OsI_24651, Phytocyanin domain-containing protein, Oryza sativa [B8B6R2]

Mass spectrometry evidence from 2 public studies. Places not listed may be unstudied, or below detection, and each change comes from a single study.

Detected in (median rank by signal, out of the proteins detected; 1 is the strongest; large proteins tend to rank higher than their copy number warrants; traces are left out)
• leaf | rank 4300 of 10000 (1 study)

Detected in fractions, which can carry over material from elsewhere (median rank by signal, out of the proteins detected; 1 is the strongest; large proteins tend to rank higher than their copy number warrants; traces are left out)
• leaf sheath, plasma membrane | rank 130 of 1900 (1 study)
• leaf, plasma membrane | rank 160 of 2000 (1 study)
• etiolated seedling, plasma membrane | rank 160 of 1500 (1 study)